Title: APLP2 (Amyloid beta precursor like protein 2) in Chlorocebus sabaeus [A0A0D9S4Q6]

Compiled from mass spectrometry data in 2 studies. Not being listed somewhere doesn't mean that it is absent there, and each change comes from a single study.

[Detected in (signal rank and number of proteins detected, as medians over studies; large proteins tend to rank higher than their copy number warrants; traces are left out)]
• COS-7 cells — no. 2300 of 7900 (1 study)
• Vero E6 cells (Chlorocebus sabaeus with Severe acute respiratory syndrome coronavirus 2) — no. 3500 of 6100 (1 study)

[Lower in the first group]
• Vero E6 African green monkey kidney cells; SARS-CoV-2 infection (24 h) vs mock: 2.3x (n=3)